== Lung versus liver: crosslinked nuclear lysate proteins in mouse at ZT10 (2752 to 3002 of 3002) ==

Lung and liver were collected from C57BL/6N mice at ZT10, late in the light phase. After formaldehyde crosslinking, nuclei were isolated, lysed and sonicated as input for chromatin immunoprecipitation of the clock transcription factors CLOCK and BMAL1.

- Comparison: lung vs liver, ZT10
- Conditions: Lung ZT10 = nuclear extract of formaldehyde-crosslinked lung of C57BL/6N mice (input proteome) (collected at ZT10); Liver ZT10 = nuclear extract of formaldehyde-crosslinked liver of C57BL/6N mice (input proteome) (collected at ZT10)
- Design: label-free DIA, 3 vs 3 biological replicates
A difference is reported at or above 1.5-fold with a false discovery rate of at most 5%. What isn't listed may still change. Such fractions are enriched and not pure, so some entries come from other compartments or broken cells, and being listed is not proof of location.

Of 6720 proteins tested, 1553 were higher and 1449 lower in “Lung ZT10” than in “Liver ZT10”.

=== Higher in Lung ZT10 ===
symbol,accession,description,factor
Cab39,Q06138,Calcium-binding protein 39,2.2-fold
Srgap2,Q91Z67,SLIT-ROBO Rho GTPase-activating protein 2,2.2-fold
Itsn2,Q9Z0R6,Intersectin-2,2.2-fold
Rabgap1,A2AWA9,Rab GTPase-activating protein 1,2.2-fold
Sec14l1,A8Y5H7,SEC14-like protein 1,2.2-fold
Capza2,P47754,F-actin-capping protein subunit alpha-2,2.1-fold
Sumo2,P61957,Small ubiquitin-related modifier 2,2.1-fold
Thop1,Q8C1A5,Thimet oligopeptidase,2.1-fold
Arhgef12,Q8R4H2,Rho guanine nucleotide exchange factor 12,2.1-fold
Dguok,Q9QX60,"Deoxyguanosine kinase, mitochondrial",2.1-fold
Actl6a,Q9Z2N8,Actin-like protein 6A,2.1-fold
Exoc3,Q6KAR6,Exocyst complex component 3,2.1-fold
Ston2,Q8BZ60,Stonin-2,2.1-fold
Nipsnap2,O55126,Protein NipSnap homolog 2,2.1-fold
Dmd,P11531,Dystrophin,2.1-fold
Trim72,Q1XH17,Tripartite motif-containing protein 72,2.1-fold
Exog,Q8C163,"Nuclease EXOG, mitochondrial",2.1-fold
Mapk1,P63085,Mitogen-activated protein kinase 1,2.1-fold
Ppm1f,Q8CGA0,Protein phosphatase 1F,2.1-fold
Snx6,Q6P8X1,Sorting nexin-6,2.1-fold
Phf11,A6H5X4,PHD finger protein 11,2.1-fold
Arhgap26,Q6ZQ82,Rho GTPase-activating protein 26,2.1-fold
Hnrnpa0,Q9CX86,Heterogeneous nuclear ribonucleoprotein A0,2.1-fold
Akap13,E9Q394,A-kinase anchor protein 13,2.1-fold
Exoc5,Q3TPX4,Exocyst complex component 5,2.1-fold
Usp12,Q9D9M2,Ubiquitin carboxyl-terminal hydrolase 12,2.1-fold
Maz,P56671,Myc-associated zinc finger protein,2.1-fold
Neo1,P97798,Neogenin,2.1-fold
F8a1,Q00558,40-kDa huntingtin-associated protein,2.1-fold
Gdi1,P50396,Rab GDP dissociation inhibitor alpha,2.1-fold
Asap1,Q9QWY8,"Arf-GAP with SH3 domain, ANK repeat and PH domain-containing protein 1",2.1-fold
Irf2bp1,Q8R3Y8,Interferon regulatory factor 2-binding protein 1,2.1-fold
Arhgap17,Q3UIA2,Rho GTPase-activating protein 17,2.1-fold
Capzb,P47757,F-actin-capping protein subunit beta,2.1-fold
Zfp91,Q62511,E3 ubiquitin-protein ligase ZFP91,2.1-fold
Sorbs1,Q62417,Sorbin and SH3 domain-containing protein 1,2.1-fold
Dcps,Q9DAR7,m7GpppX diphosphatase,2.1-fold
Aldoa,P05064,Fructose-bisphosphate aldolase A,2.1-fold
Terf2,O35144,Telomeric repeat-binding factor 2,2-fold
Abraxas1,Q8BPZ8,BRCA1-A complex subunit Abraxas 1,2-fold
Pcif1,P59114,mRNA (2'-O-methyladenosine-N(6)-)-methyltransferase,2-fold
Arfip1,G5E8V9,Arfaptin-1,2-fold
Stk3,Q9JI10,Serine/threonine-protein kinase 3,2-fold
Stx4,P70452,Syntaxin-4,2-fold
Il6st,Q00560,Interleukin-6 receptor subunit beta,2-fold
Ppfia1,B2RXQ2,Ppfia1 protein,2-fold
Ighm,P01872,Immunoglobulin heavy constant mu,2-fold
Mvp,Q9EQK5,Major vault protein,2-fold
Gsk3a,Q2NL51,Glycogen synthase kinase-3 alpha,2-fold
Phgdh,Q61753,D-3-phosphoglycerate dehydrogenase,2-fold
Scrib,Q80U72,Protein scribble homolog,2-fold
Rin3,P59729,Ras and Rab interactor 3,2-fold
Bcar1,Q61140,Breast cancer anti-estrogen resistance protein 1,2-fold
Frg1,P97376,Protein FRG1,2-fold
Dnmt1,P13864,DNA (cytosine-5)-methyltransferase 1,2-fold
Adpgk,Q8VDL4,ADP-dependent glucokinase,2-fold
Palld,Q9ET54,Palladin,2-fold
Numa1,E9Q7G0,Nuclear mitotic apparatus protein 1,2-fold
Dst,Q91ZU6,Dystonin,2-fold
Gpr107,Q8BUV8,Protein GPR107,2-fold
Rap1gds1,E9Q912,Rap1 GTPase-GDP dissociation stimulator 1,2-fold
Cgnl1,Q6AW69,Cingulin-like protein 1,2-fold
Myo9b,Q9QY06,Unconventional myosin-IXb,2-fold
Ca2,P00920,Carbonic anhydrase 2,2-fold
Sash1,P59808,SAM and SH3 domain-containing protein 1,2-fold
Cab39l,Q9DB16,Calcium-binding protein 39-like,2-fold
Psph,Q99LS3,Phosphoserine phosphatase,2-fold
Ncf1,Q09014,Neutrophil cytosol factor 1,2-fold
Hk2,O08528,Hexokinase-2,2-fold
Cpd,O89001,Carboxypeptidase D,2-fold
Ktn1,Q61595,Kinectin,2-fold
Bag5,Q8CI32,BAG family molecular chaperone regulator 5,2-fold
Exoc7,O35250,Exocyst complex component 7,2-fold
Fxr2,Q9WVR4,RNA-binding protein FXR2,2-fold
Eif4g3,Q80XI3,Eukaryotic translation initiation factor 4 gamma 3,2-fold
Pbrm1,Q8BSQ9,Protein polybromo-1,2-fold
Arhgef11,E9Q0A3,"Isoform of Q68FM7, Rho guanine nucleotide exchange factor (GEF) 11",1.9-fold
Ppp1ca,P62137,Serine/threonine-protein phosphatase PP1-alpha catalytic subunit,1.9-fold
Trappc2,Q9CQP2,Trafficking protein particle complex subunit 2,1.9-fold
Cbr3,Q8K354,Carbonyl reductase [NADPH] 3,1.9-fold
Actn4,P57780,Alpha-actinin-4,1.9-fold
Crtc3,Q91X84,CREB-regulated transcription coactivator 3,1.9-fold
Rab2a,P53994,Ras-related protein Rab-2A,1.9-fold
Ptpa,P58389,Serine/threonine-protein phosphatase 2A activator,1.9-fold
Tln2,Q71LX4,Talin-2,1.9-fold
Senp7,Q8BUH8,Sentrin-specific protease 7,1.9-fold
Stk4,Q9JI11,Serine/threonine-protein kinase 4,1.9-fold
Mapk12,O08911,Mitogen-activated protein kinase 12,1.9-fold
Samd4b,Q80XS6,Protein Smaug homolog 2,1.9-fold
Anxa6,P14824,Annexin A6,1.9-fold
Arid1a,A2BH40,AT-rich interactive domain-containing protein 1A,1.9-fold
Numb,Q9QZS3,Protein numb homolog,1.9-fold
Pofut1,Q91ZW2,GDP-fucose protein O-fucosyltransferase 1,1.9-fold
Pip4k2c,Q91XU3,Phosphatidylinositol 5-phosphate 4-kinase type-2 gamma,1.9-fold
Msl1,Q6PDM1,Male-specific lethal 1 homolog,1.9-fold
Fmr1,P35922,Fragile X messenger ribonucleoprotein 1,1.9-fold
Rabl6,Q5U3K5,Rab-like protein 6,1.8-fold
Nudt16l1,Q8VHN8,Tudor-interacting repair regulator protein,1.8-fold
Coro1b,Q9WUM3,Coronin-1B,1.8-fold
Snx30,Q8CE50,Sorting nexin-30,1.8-fold
Triobp,Q99KW3,TRIO and F-actin-binding protein,1.8-fold
Smad5,P97454,Mothers against decapentaplegic homolog 5,1.8-fold
Stim1,P70302,Stromal interaction molecule 1,1.8-fold
Gabpa,Q00422,GA-binding protein alpha chain,1.8-fold
Ash2l,Q91X20,Set1/Ash2 histone methyltransferase complex subunit ASH2,1.8-fold
Nsf,P46460,Vesicle-fusing ATPase,1.8-fold
Ankib1,Q6ZPS6,Ankyrin repeat and IBR domain-containing protein 1,1.8-fold
Stk11ip,Q3TAA7,Serine/threonine-protein kinase 11-interacting protein,1.8-fold
Hcfc1,Q61191,Host cell factor 1,1.8-fold
Sh3d19,Q91X43,SH3 domain-containing protein 19,1.8-fold
Anapc2,Q8BZQ7,Anaphase-promoting complex subunit 2,1.8-fold
Kif3b,Q61771,Kinesin-like protein KIF3B,1.8-fold
F13b,Q07968,Coagulation factor XIII B chain,1.8-fold
Necap2,Q9D1J1,Adaptin ear-binding coat-associated protein 2,1.8-fold
Pitpna,P53810,Phosphatidylinositol transfer protein alpha isoform,1.8-fold
Exoc8,Q6PGF7,Exocyst complex component 8,1.8-fold
Rb1cc1,Q9ESK9,RB1-inducible coiled-coil protein 1,1.8-fold
Kdm3b,Q6ZPY7,Lysine-specific demethylase 3B,1.8-fold
Eps8l2,Q99K30,Epidermal growth factor receptor kinase substrate 8-like protein 2,1.8-fold
Sin3a,Q60520,Paired amphipathic helix protein Sin3a,1.8-fold
Rab1a,P62821,Ras-related protein Rab-1A,1.8-fold
Ppp2r5d,Q7TNL5,Serine/threonine-protein phosphatase 2A 56 kDa regulatory subunit,1.7-fold
Isg15,Q64339,Ubiquitin-like protein ISG15,1.7-fold
Upp1,P52624,Uridine phosphorylase 1,1.7-fold
Twf1,Q91YR1,Twinfilin-1,1.7-fold
Cmpk2,Q3U5Q7,"UMP-CMP kinase 2, mitochondrial",1.7-fold
Poglut1,Q8BYB9,Protein O-glucosyltransferase 1,1.7-fold
Ctdp1,Q7TSG2,RNA polymerase II subunit A C-terminal domain phosphatase,1.7-fold
QNG1,G3X8U3,Queuosine 5'-phosphate N-glycosylase/hydrolase,1.7-fold
Phf14,Q9D4H9,PHD finger protein 14,1.7-fold
Rab5c,P35278,Ras-related protein Rab-5C,1.7-fold
Pfn1,P62962,Profilin-1,1.7-fold
Ptp4a2,O70274,Protein tyrosine phosphatase type IVA 2,1.7-fold
Baiap2l1,Q9DBJ3,BAR/IMD domain-containing adapter protein 2-like 1,1.7-fold
Nectin2,P32507,Nectin-2,1.7-fold
Cfh,P06909,Complement factor H,1.7-fold
Sdcbp,O08992,Syntenin-1,1.6-fold
Rabgap1l,A6H6A9,Rab GTPase-activating protein 1-like,1.6-fold
Dynll2,Q9D0M5,"Dynein light chain 2, cytoplasmic",1.6-fold

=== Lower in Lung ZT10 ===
gene,accession,name,factor
Aco2,Q99KI0,"Aconitate hydratase, mitochondrial",2-fold
Apoo,Q9DCZ4,MICOS complex subunit Mic26,2-fold
Cdk5rap3,Q99LM2,CDK5 regulatory subunit-associated protein 3,2-fold
Emc4,Q9CZX9,ER membrane protein complex subunit 4,2-fold
Atpaf1,Q811I0,ATP synthase mitochondrial F1 complex assembly factor 1,2-fold
Nop16,Q9CPT5,Nucleolar protein 16,2-fold
Dtd1,Q9DD18,D-aminoacyl-tRNA deacylase 1,2-fold
Ldlr,P35951,Low-density lipoprotein receptor,2-fold
Micos13,Q8R404,MICOS complex subunit MIC13,2-fold
Stk16,O88697,Serine/threonine-protein kinase 16,2-fold
Pabpc1,P29341,Polyadenylate-binding protein 1,2-fold
Saraf,Q8R3Q0,Store-operated calcium entry-associated regulatory factor,2-fold
Eppk1,Q8R0W0,Epiplakin,2-fold
Sar1a,P36536,Small COPII coat GTPase SAR1A,2-fold
Ctif,Q6PEE2,CBP80/20-dependent translation initiation factor,2-fold
Ufc1,Q9CR09,Ubiquitin-fold modifier-conjugating enzyme 1,2-fold
Ehd3,Q9QXY6,EH domain-containing protein 3,2-fold
Tor1aip2,Q8BYU6,Torsin-1A-interacting protein 2,2-fold
Dpm3,Q9D1Q4,Dolichol-phosphate mannosyltransferase subunit 3,2-fold
Dync2h1,Q45VK7,Cytoplasmic dynein 2 heavy chain 1,2-fold
Dnajc3,Q91YW3,DnaJ homolog subfamily C member 3,2-fold
Ptprd,Q64487,Receptor-type tyrosine-protein phosphatase delta,2-fold
Zfyve1,Q810J8,Zinc finger FYVE domain-containing protein 1,2-fold
Maco1,Q7TQE6,Macoilin,2-fold
Znf330,Q922H9,Zinc finger protein 330,1.9-fold
Tomm70,Q9CZW5,Mitochondrial import receptor subunit TOM70,1.9-fold
Uso1,Q9Z1Z0,General vesicular transport factor p115,1.9-fold
Mat2b,Q99LB6,Methionine adenosyltransferase 2 subunit beta,1.9-fold
Eif2b2,Q99LD9,Translation initiation factor eIF2B subunit beta,1.9-fold
Mlip,Q5FW52,Muscular LMNA-interacting protein,1.9-fold
Spryd7,Q3TFQ1,SPRY domain-containing protein 7,1.9-fold
Gspt1,Q8R050,Eukaryotic peptide chain release factor GTP-binding subunit ERF3A,1.9-fold
Lman2,Q9DBH5,Vesicular integral-membrane protein VIP36,1.9-fold
Oard1,Q8R5F3,ADP-ribose glycohydrolase OARD1,1.9-fold
Cwf19l1,Q8CI33,CWF19-like protein 1,1.9-fold
Gprin3,Q8BWS5,G protein-regulated inducer of neurite outgrowth 3,1.9-fold
Gpd1l,Q3ULJ0,Glycerol-3-phosphate dehydrogenase 1-like protein,1.9-fold
Pcbp1,P60335,Poly(rC)-binding protein 1,1.9-fold
Capn7,Q9R1S8,Calpain-7,1.9-fold
Armc1,Q9D7A8,Armadillo repeat-containing protein 1,1.9-fold
Rps6kb1,Q8BSK8,Ribosomal protein S6 kinase beta-1,1.9-fold
Zhx3,Q8C0Q2,Zinc fingers and homeoboxes protein 3,1.9-fold
Por,P37040,NADPH--cytochrome P450 reductase,1.9-fold
Ankrd28,Q505D1,Serine/threonine-protein phosphatase 6 regulatory ankyrin repeat subunit A,1.9-fold
Pitpnb,P53811,Phosphatidylinositol transfer protein beta isoform,1.9-fold
Herpud2,Q9JJC9,Homocysteine-responsive endoplasmic reticulum-resident ubiquitin-like domain member 2 protein,1.9-fold
F7,P70375,Coagulation factor VII,1.9-fold
Rbm26,Q6NZN0,RNA-binding protein 26,1.9-fold
Mgll,O35678,Monoglyceride lipase,1.9-fold
Sec14l2,Q99J08,SEC14-like protein 2,1.9-fold
Ecd,Q9CS74,Protein ecdysoneless homolog,1.9-fold
Ipo11,Q8K2V6,Importin-11,1.9-fold
Map3k11,Q80XI6,Mitogen-activated protein kinase kinase kinase 11,1.9-fold
Tex264,E9Q137,Testis-expressed protein 264 homolog,1.9-fold
Psmc3,O88685,26S proteasome regulatory subunit 6A,1.8-fold
Ola1,Q9CZ30,Obg-like ATPase 1,1.8-fold
Pus7,Q91VU7,Pseudouridylate synthase 7 homolog,1.8-fold
Necap1,Q9CR95,Adaptin ear-binding coat-associated protein 1,1.8-fold
Naa50,Q6PGB6,N-alpha-acetyltransferase 50,1.8-fold
Tomm40,Q9QYA2,Mitochondrial import receptor subunit TOM40 homolog,1.8-fold
Larp4b,Q6A0A2,La-related protein 4B,1.8-fold
Emc8,O70378,ER membrane protein complex subunit 8,1.8-fold
Mdh2,P08249,"Malate dehydrogenase, mitochondrial",1.8-fold
Bsg,P18572,Basigin,1.8-fold
Nploc4,P60670,Nuclear protein localization protein 4 homolog,1.8-fold
Sec16a,E9QAT4,Protein transport protein Sec16A,1.8-fold
Srprb,P47758,Signal recognition particle receptor subunit beta,1.8-fold
Nop10,Q9CQS2,H/ACA ribonucleoprotein complex subunit 3,1.8-fold
Ppp1r10,Q80W00,Serine/threonine-protein phosphatase 1 regulatory subunit 10,1.8-fold
Hnmt,Q91VF2,Histamine N-methyltransferase,1.8-fold
Lama1,P19137,Laminin subunit alpha-1,1.8-fold
Stau1,Q9Z108,Double-stranded RNA-binding protein Staufen homolog 1,1.8-fold
Eif1ax,Q8BMJ3,"Eukaryotic translation initiation factor 1A, X-chromosomal",1.8-fold
Fkbp4,P30416,Peptidyl-prolyl cis-trans isomerase FKBP4,1.8-fold
Ccdc25,Q78PG9,Coiled-coil domain-containing protein 25,1.8-fold
Glb1,P23780,Beta-galactosidase,1.8-fold
Cstf1,Q99LC2,Cleavage stimulation factor subunit 1,1.8-fold
Mmgt1,Q8K273,ER membrane protein complex subunit 5,1.8-fold
Rnh1,Q91VI7,Ribonuclease inhibitor,1.8-fold
Psmb1,O09061,Proteasome subunit beta type-1,1.8-fold
Psd3,Q2PFD7,PH and SEC7 domain-containing protein 3,1.8-fold
Yars1,Q91WQ3,"Tyrosine--tRNA ligase, cytoplasmic",1.8-fold
Vcpip1,Q8CDG3,Deubiquitinating protein VCPIP1,1.8-fold
Idh2,P54071,"Isocitrate dehydrogenase [NADP], mitochondrial",1.8-fold
Arhgap12,Q8C0D4,Rho GTPase-activating protein 12,1.7-fold
Psma3,O70435,Proteasome subunit alpha type-3,1.7-fold
Hspa13,Q8BM72,Heat shock 70 kDa protein 13,1.7-fold
Gopc,Q8BH60,Golgi-associated PDZ and coiled-coil motif-containing protein,1.7-fold
Cs,Q9CZU6,"Citrate synthase, mitochondrial",1.7-fold
Afg1l,Q3V384,AFG1-like ATPase,1.7-fold
Sec13,Q9D1M0,Protein SEC13 homolog,1.7-fold
Riox2,Q8CD15,Ribosomal oxygenase 2,1.7-fold
Psmb3,Q9R1P1,Proteasome subunit beta type-3,1.7-fold
Ufd1,P70362,Ubiquitin recognition factor in ER-associated degradation protein 1,1.7-fold
Ca8,P28651,Carbonic anhydrase-related protein,1.7-fold
Mindy1,Q76LS9,Ubiquitin carboxyl-terminal hydrolase MINDY-1,1.7-fold
Shtn1,Q8K2Q9,Shootin-1,1.7-fold
Cct2,P80314,T-complex protein 1 subunit beta,1.7-fold
Bet1,O35623,BET1 homolog,1.7-fold
Opa1,P58281,"Dynamin-like GTPase OPA1, mitochondrial",1.7-fold
Pdia4,P08003,Protein disulfide-isomerase A4,1.7-fold
Psmc1,P62192,26S proteasome regulatory subunit 4,1.7-fold
Clcc1,Q99LI2,Chloride channel CLIC-like protein 1,1.7-fold
Pdxdc1,Q99K01,Pyridoxal-dependent decarboxylase domain-containing protein 1,1.6-fold
Casp8,O89110,Caspase-8,1.6-fold
Ell,O08856,RNA polymerase II elongation factor ELL,1.6-fold
Dlat,Q8BMF4,"Dihydrolipoyllysine-residue acetyltransferase component of pyruvate dehydrogenase complex, mitochondrial",1.6-fold
Eif2ak2,Q03963,"Interferon-induced, double-stranded RNA-activated protein kinase",1.6-fold
Dis3l2,Q8CI75,DIS3-like exonuclease 2,1.6-fold
Abhd4,Q8VD66,(Lyso)-N-acylphosphatidylethanolamine lipase,1.6-fold
Irs1,P35569,Insulin receptor substrate 1,1.6-fold
Inpp1,P49442,Inositol polyphosphate 1-phosphatase,1.6-fold